purS (Phosphoribosylformylglycinamidine synthase subunit PurS) in Rhizobium favelukesii

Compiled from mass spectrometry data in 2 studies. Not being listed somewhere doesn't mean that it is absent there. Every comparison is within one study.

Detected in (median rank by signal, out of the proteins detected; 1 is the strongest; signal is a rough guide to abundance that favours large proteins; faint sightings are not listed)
- cultured cells  no. 300 of 3300 (1 study)

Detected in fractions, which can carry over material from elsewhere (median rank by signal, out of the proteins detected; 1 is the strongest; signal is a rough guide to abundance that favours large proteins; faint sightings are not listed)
- cultured cells, cytosol  no. 370 of 1800 (1 study)
- cultured cells, membranes  no. 740 of 2800 (1 study)